== Homo sapiens CLEC16A (Protein CLEC16A) [Q2KHT3] ==

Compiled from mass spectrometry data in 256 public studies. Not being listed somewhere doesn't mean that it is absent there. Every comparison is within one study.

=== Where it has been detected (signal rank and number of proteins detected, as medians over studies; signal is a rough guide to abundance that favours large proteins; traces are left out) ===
patient-derived tumoroids — rank 850 of 6600 (1 study)
DAOY cells — rank 1300 of 7000 (1 study)
H1792 cells — rank 870 of 2900 (1 study)
epidermis of skin equivalent — rank 1200 of 3700 (1 study)
soleus muscle — rank 1700 of 5800 (1 study)
SK-N-BE(2) cells — rank 1900 of 6000 (1 study)
WM239A cells — rank 2100 of 7200 (1 study)
iPSC-derived astrocytes (Homo sapiens with JC polyomavirus) — rank 2200 of 7600 (1 study)
cerebral cortex — rank 1900 of 5600 (1 study)
skin fibroblasts — rank 2100 of 6700 (2 studies, 1100 to 3200)
NCI-H292 cells — rank 2000 of 6000 (1 study)
mesenchymal stem cells — rank 2400 of 7500 (1 study)
bone marrow mesenchymal progenitor cells — rank 1600 of 3500 (1 study)
metastatic pancreatic ductal adenocarcinoma tumor — rank 2400 of 7000 (1 study)
1321N1 cells — rank 3000 of 11000 (1 study)
Ramos cells — rank 2300 of 6600 (1 study)
bone marrow mesenchymal stem cells — rank 2500 of 7100 (1 study)
A549 cells (Homo sapiens with Influenza A virus) — rank 2400 of 6600 (2 studies, 1800 to 3100)
SaOS-2 cells — rank 2500 of 7000 (1 study)
T cells — rank 2000 of 4000 (1 study)
fibroblastic foci — rank 1600 of 2700 (1 study)
giant cell tumor of bone cells — rank 2700 of 7000 (1 study)
osteosarcoma cells — rank 2700 of 7100 (1 study)
tumor pericytes — rank 2400 of 5600 (1 study)
low-density neutrophils — rank 1800 of 3200 (1 study)
embryonic stem cells — rank 3100 of 9000 (3 studies, 3000 to 5300)
HFF-1 cells (Homo sapiens with Human betaherpesvirus 5) — rank 2300 of 5100 (1 study)
fibroblasts — rank 2500 of 5700 (4 studies, 1100 to 4000)
gastric cancer cell lines — rank 2800 of 7500 (1 study)
A549-ACE2 cells — rank 2400 of 5400 (2 studies, 2200 to 2600)
renal proximal tubular epithelial cells (Homo sapiens with BK polyomavirus) — rank 2900 of 7500 (1 study)
TT cells — rank 3000 of 8100 (1 study)
MelJuso cells — rank 1900 of 3400 (1 study)
bone marrow plasma cells — rank 2600 of 5900 (1 study)
renal proximal tubular epithelial cells — rank 2900 of 7500 (1 study)
RC-K8 cells — rank 3000 of 7800 (1 study)
urothelial cells — rank 2900 of 7500 (1 study)
ovarian tumor — rank 2700 of 6400 (1 study)
SK-MEL-28 cells — rank 3600 of 11000 (1 study)
left ventricle — rank 2700 of 6100 (2 studies, 2100 to 3300)
A549-ACE2 cells (Homo sapiens with Severe acute respiratory syndrome coronavirus 2) — rank 2400 of 5000 (2 studies, 2400 to 2500)
urothelial cells (Homo sapiens with BK polyomavirus) — rank 3000 of 7500 (1 study)
left ventricle myocardium — rank 1800 of 2700 (1 study)
HFFF2 cells (Homo sapiens with Human betaherpesvirus 5) — rank 2900 of 6800 (1 study)
mammary epithelial and breast cancer cell lines — rank 2300 of 4300 (1 study)
RCC4 cells — rank 2800 of 6300 (1 study)
A375 cells — rank 2800 of 6200 (7 studies, 1700 to 4300)
SKOV3-IP1 cells — rank 2800 of 6300 (1 study)
fibroblasts (Homo sapiens with human cytomegalovirus) — rank 2900 of 6600 (1 study)
T-REx-293 cells — rank 2600 of 5200 (1 study)
HEK293T cells — rank 3100 of 7400 (11 studies, middle half 2300 to 3900)
MDA-MB-468 cells — rank 3300 of 8200 (2 studies, 2700 to 3800)
LS180 cells — rank 3800 of 11000 (1 study)
lung — rank 3600 of 9800 (2 studies, 2200 to 5000)
HFFF-TERT fibroblasts (Homo sapiens with human cytomegalovirus) — rank 3100 of 7300 (1 study)
Panc-1 cells — rank 3000 of 7000 (2 studies, 1400 to 4700)
A549-ACE2 cells (Homo sapiens with Severe acute respiratory syndrome-related coronavirus) — rank 2700 of 5700 (1 study)
heart left ventricle — rank 3000 of 6800 (2 studies, 2900 to 3200)
A673 cells — rank 2900 of 6300 (1 study)
JeKo-1 cells — rank 2700 of 5500 (1 study)
HFFF2 cells — rank 3000 of 6700 (1 study)
SH-SY5Y cells — rank 3400 of 8700 (7 studies, 2700 to 5900)
sperm — rank 2600 of 5000 (4 studies, 800 to 3200)
KM12L4a cells — rank 2800 of 5600 (1 study)
Hs 578T cells — rank 2800 of 5500 (1 study)
HMC3 cells — rank 3400 of 8200 (1 study)
HSB-2 cells — rank 2200 of 3300 (1 study)
foreskin fibroblasts — rank 2700 of 4800 (1 study)
osteoblasts — rank 3300 of 7100 (1 study)
stem cell-derived cerebral organoids — rank 2900 of 5600 (1 study)
esophagus — rank 3000 of 6000 (1 study)
bone marrow mesenchymal stromal cells — rank 3000 of 5800 (1 study)
neutrophils — rank 2500 of 3900 (2 studies, 1700 to 3200)
fibroblasts (Homo sapiens with Murine respirovirus) — rank 3400 of 7300 (1 study)
HFFF-TERT fibroblasts (Homo sapiens with Vaccinia virus) — rank 3300 of 6900 (2 studies, 3100 to 3500)
iPSC-derived microglia — rank 3200 of 6500 (1 study)
HFF-1 cells — rank 2900 of 5400 (3 studies, 2700 to 5500)
ALL-SIL cells — rank 2300 of 3300 (1 study)
synovial fibroblasts — rank 3100 of 6000 (1 study)
22Rv1 cells — rank 3300 of 6600 (2 studies, 2600 to 3900)
enteroids — rank 3200 of 6300 (1 study)
temporal lobe — rank 2500 of 3800 (1 study)
Caki-1 cells — rank 2300 of 3400 (1 study)
colorectal tumor — rank 4000 of 10000 (1 study)
HaCaT cells (Homo sapiens with Human alphaherpesvirus 1) — rank 3300 of 6600 (1 study)
NCI-H929 cells — rank 3700 of 8500 (1 study)
HFFF-TERT fibroblasts — rank 3400 of 6900 (2 studies, 3100 to 3600)
AMO-1 cells — rank 2900 of 5300 (1 study)
Ishikawa cells — rank 3300 of 6800 (1 study)
cerebellum — rank 2500 of 3900 (1 study)
blood platelets — rank 2600 of 4100 (1 study)
intestinal epithelial cell monolayers — rank 3100 of 5500 (1 study)
CD34+ hematopoietic stem/progenitor cells — rank 3500 of 7000 (1 study)
A549 cells — rank 3600 of 7200 (7 studies, 1800 to 6600)
cervical squamous cell carcinoma cells — rank 3400 of 6300 (1 study)
KG-1a cells — rank 3300 of 6000 (1 study)
blood neutrophils — rank 3000 of 5000 (1 study)
pleura — rank 3200 of 5500 (1 study)
COR-L24 cells — rank 3900 of 8500 (1 study)
Ewing sarcoma cells — rank 3700 of 7300 (1 study)
organotypic epidermis — rank 3500 of 6700 (1 study)
JJN-3 cells — rank 3900 of 8400 (1 study)
iPSC-derived neurons — rank 3700 of 7500 (2 studies, 1800 to 5700)
peripheral blood mononuclear cells — rank 3400 of 6300 (1 study)
HCT116 cells — rank 3700 of 7200 (7 studies, 2600 to 5400)
KYSE-270 cells — rank 4000 of 8300 (1 study)
MM.1S cells — rank 3400 of 5900 (3 studies, 2200 to 3800)
embryoid bodies — rank 3000 of 4700 (1 study)
K562 cells — rank 3800 of 7700 (8 studies, middle half 1800 to 4800)
monocyte-derived macrophages — rank 3300 of 5700 (1 study)
BT-474 cells — rank 3300 of 5600 (3 studies, 2400 to 5100)
RPE1 cells — rank 2900 of 4300 (2 studies, 1900 to 3900)
liver spheroids — rank 3400 of 5900 (1 study)
myocardium — rank 3500 of 6000 (1 study)
SIG-M5 cells — rank 3400 of 5800 (1 study)
T47D cells — rank 3400 of 5600 (3 studies, 2700 to 4600)
cerebral organoids — rank 3700 of 6600 (2 studies, 2400 to 4900)
white matter — rank 3800 of 6900 (1 study)
U-87 MG cells — rank 3300 of 5500 (2 studies, 980 to 5700)
HepAD38 cells — rank 3000 of 4400 (1 study)
T2 cells — rank 3200 of 4700 (1 study)
KG-1 cells — rank 3600 of 6000 (1 study)
iPSC-derived cortical neurons — rank 3200 of 4600 (1 study)
Mono-Mac-6 cells — rank 3600 of 6000 (1 study)
SK-BR-3 cells — rank 3500 of 5600 (1 study)
THP-1 macrophages (Homo sapiens with Vaccinia virus) — rank 4000 of 7200 (1 study)
NALM-6 cells — rank 4200 of 8100 (1 study)
testis — rank 3600 of 5700 (1 study)
prefrontal cortex — rank 4400 of 8500 (1 study)
prostate cancer cells — rank 4300 of 8400 (2 studies, 2900 to 5700)
THP-1 macrophages — rank 4000 of 7100 (1 study)
kidney tubular epithelial cells — rank 4600 of 9200 (1 study)
retinal pigment epithelium — rank 4000 of 7100 (1 study)
OCI-AML2 cells — rank 3500 of 5200 (2 studies, 2900 to 4000)
HFFF-TERT fibroblasts (Homo sapiens with Human betaherpesvirus 5) — rank 4200 of 7800 (1 study)
A549-hACE2 cells — rank 4000 of 6700 (1 study)
SKM-1 cells — rank 3800 of 6000 (1 study)
PLB-985 cells — rank 3700 of 5900 (1 study)
peripheral blood leukemia cells — rank 3600 of 5600 (1 study)
cardiac endothelial cells — rank 4500 of 8400 (1 study)
OCI-AML3 cells — rank 3800 of 6000 (1 study)
cultured breast cell line — rank 4100 of 6900 (1 study)
NB1 cells — rank 4500 of 8300 (2 studies, 3800 to 5200)
SU.86.86 cells — rank 4400 of 7900 (1 study)
NB4 cells — rank 3800 of 6000 (1 study)
HEK293 cells — rank 4200 of 7400 (10 studies, middle half 3000 to 4500)
OCI-Ly1 cells — rank 4400 of 7900 (1 study)
A549-hACE2 cells (Homo sapiens with Severe acute respiratory syndrome coronavirus 2) — rank 4000 of 6700 (1 study)
mesangial cells — rank 4100 of 6800 (1 study)
right atrium — rank 3600 of 5300 (1 study)
OCI-AML5 cells — rank 3800 of 5900 (1 study)
cardiac organoids — rank 4000 of 6600 (1 study)
iPSC-derived retinal pigment epithelium — rank 4300 of 7600 (1 study)
iPSC-derived cardiomyocytes — rank 5200 of 11000 (1 study)
melanoma cells — rank 4300 of 7400 (1 study)
Merkel cell carcinoma xenograft tumor (Homo sapiens with Mus musculus) — rank 5200 of 11000 (1 study)
MRC-5 cells — rank 3900 of 5900 (1 study)
iPSC-derived cardiac cells — rank 4200 of 6800 (1 study)
SNU-423 cells — rank 4100 of 6600 (1 study)
KBM-7 cells — rank 4400 of 7500 (1 study)
MRC-5 cells (Homo sapiens with Simian adenovirus Y25 with Severe acute respiratory syndrome coronavirus 2) — rank 3900 of 5900 (1 study)
BT-549 cells — rank 4300 of 7000 (3 studies, 2700 to 4700)
Calu-3 cells (Homo sapiens with Severe acute respiratory syndrome coronavirus 2) — rank 4400 of 7400 (1 study)
HL-60 cells — rank 3900 of 5900 (1 study)
Hep3B2.1-7 cells — rank 4200 of 6600 (1 study)
iPSC-derived dopaminergic neurons — rank 4800 of 8800 (1 study)
valve interstitial cells — rank 4500 of 7600 (1 study)
GP2d cells — rank 4100 of 6200 (1 study)
A-498 cells — rank 4500 of 7400 (1 study)
K029A cells — rank 4300 of 6600 (1 study)
U2OS cells — rank 4300 of 6700 (7 studies, 2100 to 5900)
MCF10A cells — rank 4600 of 7500 (2 studies, 3700 to 5400)
kidney endothelial cells — rank 4900 of 8500 (1 study)
AML cells — rank 4300 of 6600 (1 study)
HaCaT cells — rank 4800 of 8100 (2 studies, 3600 to 6000)
PSN1 cells — rank 5000 of 8900 (1 study)
fibroblasts (Homo sapiens with Human betaherpesvirus 5) — rank 4400 of 6900 (1 study)
blood outgrowth endothelial cells — rank 4900 of 8300 (1 study)
THP-1 cells — rank 4400 of 6600 (2 studies, 4000 to 4700)
LNCaP AI cells — rank 4400 of 6700 (1 study)
TIG-3 cells — rank 4400 of 6700 (1 study)
aortic endothelial cells — rank 5000 of 8600 (1 study)
lung endothelial cells — rank 5000 of 8500 (1 study)
SUM159PT cells — rank 4400 of 6400 (3 studies, 3600 to 4900)
liver endothelial cells — rank 5000 of 8400 (1 study)
brain endothelial cells — rank 5100 of 8500 (1 study)
NCI-H1568 cells — rank 4700 of 7200 (1 study)
HT-1080 cells — rank 5100 of 8500 (2 studies, 4800 to 5400)
Jurkat cells — rank 5000 of 8100 (2 studies, 4800 to 5100)
MIA PaCa-2 cells — rank 4600 of 7000 (1 study)
OVCAR-8 cells — rank 4600 of 6600 (1 study)
induced pluripotent stem cells — rank 5500 of 9600 (3 studies, 1800 to 6300)
MAST109 cells — rank 5300 of 8700 (1 study)
D283 Med cells — rank 5600 of 9600 (1 study)
EA.hy926 cells — rank 5100 of 7900 (2 studies, 4600 to 5500)
MCF7 and T47D cells — rank 4900 of 7400 (1 study)
SNU-C5 cells — rank 5100 of 8000 (1 study)
HUVEC — rank 5500 of 8900 (2 studies, 4600 to 6300)
MCF7 cells — rank 5100 of 7800 (7 studies, 1300 to 5500)
SW620 cells — rank 4900 of 7200 (1 study)
MDA-MB-231 cells — rank 5000 of 7300 (8 studies, middle half 3700 to 6000)
SNU-C5 cells (Homo sapiens with Escherichia coli) — rank 5600 of 9100 (1 study)
Flp-In T-REx 293 cells — rank 5400 of 8300 (1 study)
DLD-1 cells — rank 5700 of 9300 (2 studies, 5200 to 6200)
HMy2.C1R cells — rank 5200 of 7700 (1 study)
induced neurons — rank 5400 of 8100 (2 studies, 4200 to 6500)
Mast97 cells — rank 5600 of 8700 (1 study)
LM2 cells — rank 5100 of 7400 (1 study)
SW480 cells — rank 5300 of 7800 (2 studies, 4400 to 6200)
Calu-3 cells — rank 5100 of 7400 (1 study)
PC-3 cells — rank 5800 of 9000 (1 study)
LP-1 cells — rank 5600 of 8100 (1 study)
mammary xenograft tumor (Homo sapiens with Mus musculus) — rank 5600 of 8300 (1 study)
OPM-2 cells — rank 5700 of 8100 (1 study)
ARPE-19 cells — rank 5700 of 8300 (1 study)
lymphoma cell lines — rank 6100 of 9100 (1 study)
head and neck squamous cell carcinoma tumor — rank 6200 of 9200 (1 study)
LNCaP cells — rank 6200 of 8800 (1 study)

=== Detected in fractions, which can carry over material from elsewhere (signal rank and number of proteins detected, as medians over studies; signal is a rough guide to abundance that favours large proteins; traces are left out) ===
HEK293T cells, microsomes — rank 950 of 5600 (1 study)

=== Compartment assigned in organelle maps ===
cytosol (UniProt gives endosome membrane and lysosome) — NCI-H1568 cells, NCI-H1975 cells, NCI-H2009 cells, SGBS preadipocytes
golgi apparatus (UniProt gives endosome membrane and lysosome) — HEK293 cells, SGBS adipocytes

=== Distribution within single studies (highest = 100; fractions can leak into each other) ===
fractions of HEK293T cells: microsomes 100, whole 59, SEC61b-positive ER membrane vesicles 49

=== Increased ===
human A549 cells | NS1 G184R vs NS1 G184 virus (F103/M106 background) | quantified only in FM G184R (n=6)
primary B cells isolated from human peripheral blood and cultured | EBV infection (2 days) vs uninfected | 1.7-fold (n=3)
primary B cells isolated from human peripheral blood and cultured | EBV infection (4 days) vs uninfected | 1.6-fold (n=3)
primary B cells isolated from human peripheral blood and cultured | EBV infection (7 days) vs uninfected | 1.5-fold (n=3)
primary B cells isolated from human peripheral blood and cultured | EBV infection (14 days) vs uninfected | 1.4-fold (n=3)
H9 human embryonic stem cells differentiating into induced neurons by NGN2 induction | day 1 vs day 0 of neuronal differentiation | 1.6-fold (n=2)
H9 human embryonic stem cells differentiating into induced neurons by NGN2 induction | day 2 vs day 0 of neuronal differentiation | 1.9-fold (n=2)
H9 human embryonic stem cells differentiating into induced neurons by NGN2 induction | day 4 vs day 0 of neuronal differentiation | 2-fold (n=2)
H9 human embryonic stem cells differentiating into induced neurons by NGN2 induction | day 6 vs day 0 of neuronal differentiation | 2.1-fold (n=2); this study has 3 more such comparisons
human induced pluripotent stem cells differentiated into keratinocytes in culture | day 17 of differentiation vs day 0 | 1.9-fold (n=5)
human KOLF2.1J iPSCs differentiated into neurons in culture | day 3 of neuronal differentiation vs undifferentiated iPSCs | 1.7-fold (n=5)
human KOLF2.1J iPSCs differentiated into neurons in culture | day 10 of neuronal differentiation vs undifferentiated iPSCs | 1.9-fold (n=5)
lysosomes isolated by Lyso-IP from human K562 CRISPRi cells (total lysosomal extract) | ATP6V1E1 knockdown vs non-targeting control | 1.5-fold (n=3)
immortalized human KM155C25 skeletal muscle satellite cells | differentiation day 4 (96 h) vs proliferating myoblasts (day -1) | 1.3-fold (n=3)
human MCF10A cells | TGF-β1 (10 days) vs untreated | 1.4-fold (n=2)
human MO3.13 oligodendroglial cell line | PMA vs untreated | quantified only in PMA (n=3)
retinoic acid-differentiated human SH-SY5Y neuroblastoma cells | BCH-HSP-C01 vs DMSO vehicle, in AP4B1 wild type cells | 1.8-fold (n=6)
retinoic acid-differentiated human SH-SY5Y neuroblastoma cells | BCH-HSP-C01 vs DMSO vehicle, in AP4B1 knockout cells | 2.9-fold (n=6)

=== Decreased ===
human A375 melanoma cells | BRAF inhibitor-resistant vs sensitive A375 cells | quantified only in Sensitive (n=3)
human A549 cells | PR8 virus with NS1 F103/M106 infection vs mock | quantified only in mock (n=6)
secreted proteins in conditioned medium of cultured human cells | STM METTL3 inhibitor vs DMSO | 2.4-fold (n=4)
normal human epidermal keratinocytes cultured from neonatal foreskin | Q-VD-OPh vs DMSO vehicle | 2.1-fold (n=3)
human HEK293T cells | cPDS vs untreated | 1.8-fold (n=5)
human HEK293T cells | cysteine-free medium vs complete medium (24 h) | 1.9-fold (n=4)
human HEK293T cells | MG132 vs DMSO in cysteine-free medium | 1.8-fold (n=4)
monocyte-derived myeloid cells from healthy human blood donors | CAF-induced MDSC vs immature dendritic cells | quantified only in Immature DC (n=3)
human SK-N-BE2 neuroblastoma cells expressing Cas9 | MPP8 knockout vs non-targeting control | quantified only in NTC control (n=3)

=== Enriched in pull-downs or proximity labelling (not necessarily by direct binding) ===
anti-IGF2BP3 or control IgG immunoprecipitates from human HCT116 cells | anti-IGF2BP3 pull-down vs control IgG, tunicamycin | quantified only in IGF2BP3 tunicamycin (n=3)
streptavidin pull-downs of biotinylated proteins from human HEK293 DPP9 knockout Flp-In T-REx cells | HA-miniTurboID-DPP9 S730A pull-down vs cells without bait, both with thapsigargin | quantified only in mTB-DPP9 S730A bait (n=2)
streptavidin pull-downs with biotinylated monobodies from human K562 cell lysate | AS25 monobody pull-down vs HA4 Y87A control monobody pull-down | quantified only in AS25 (n=3)

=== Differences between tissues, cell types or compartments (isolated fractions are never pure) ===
Homo sapiens CD4+ T cells | nucleus vs cytosol, resting cells | 2.6-fold lower (n=3)
Homo sapiens CD4+ T cells | membrane/organelle fraction vs cytosol, resting cells | 2.4-fold lower (n=3)
laser-capture microdissected formalin-fixed lung tissue from humans | fibroblastic foci vs IPF alveoli | 29-fold lower (n=12)
Homo sapiens | foreskin fibroblasts vs H9 embryonic stem cells | 1.4-fold higher (n=3)
human HEK293T cells expressing cleavable epitope-tagged SEC61b | microsomes vs cell lysate | 1.7-fold higher (n=3)
laser-microdissected formalin-fixed paraffin-embedded lung sections from people with idiopathic pulmonary fibrosis | blood vessels vs alveoli | 7.9-fold higher (n=3)

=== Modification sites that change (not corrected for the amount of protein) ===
S863 phosphorylation (Q2KHT3): human 59M ovarian cancer cells | CT45 siRNA vs control siRNA, untreated | 2-fold lower (n=4)
S863 phosphorylation (Q2KHT3): human NCI-H358 lung cancer cells | MRTX1257 (72 h) vs DMSO | 1.8-fold higher (n=4)
S863 phosphorylation (Q2KHT3): human PANC-1 pancreatic carcinoma cells | vvDD-IL2 vaccinia virus infection vs mock | 1.7-fold lower (n=4)
S863 phosphorylation (Q2KHT3): human RPE-1 retinal pigment epithelial cells | kinase-dead DYRK1A(K188R)-SFB vs wild-type DYRK1A-SFB overexpression | 1.4-fold higher (n=4)
S863 phosphorylation (Q2KHT3): human pluripotent stem cells differentiating into cerebral organoids | 4 days vs 0 min of differentiation | 1.8-fold higher (n=4)
S863 phosphorylation (Q2KHT3): human pluripotent stem cells differentiating into cerebral organoids | 8 days vs 0 min of differentiation | 2-fold higher (n=4)
S863 phosphorylation (Q2KHT3): human SW837 colorectal cancer cells | MRTX1257 (72 h) vs DMSO | 1.5-fold higher (n=4)
S980 phosphorylation (Q2KHT3): human DLD-1 cells | 10% serum (10 min) vs untreated | 1.9-fold higher (n=4)
S980 phosphorylation (Q2KHT3): human skin-derived mast cells cultured from skin | SCF (8 min) vs untreated | 2.7-fold higher (n=3)
S980 phosphorylation (Q2KHT3): human skin-derived mast cells cultured from skin | SCF (30 min) vs untreated | 4-fold higher (n=3)
S980 phosphorylation (Q2KHT3): human skin-derived mast cells cultured from foreskin tissue | SCF (8 min) vs untreated | 2.7-fold higher (n=3)
S980 phosphorylation (Q2KHT3): human skin-derived mast cells cultured from foreskin tissue | SCF (30 min) vs untreated | 4-fold higher (n=3)
S980 phosphorylation (Q2KHT3): human WM239a melanoma cells stably expressing BRAF V600E | trametinib (1 µM, 2 h) vs DMSO | 2.4-fold lower (n=4)
T192 and/or T194 and/or Y198 phosphorylation (Q2KHT3): human RPE-1 retinal pigment epithelial cells | kinase-dead DYRK1A(K188R)-SFB vs wild-type DYRK1A-SFB overexpression | 2.1-fold lower (n=4)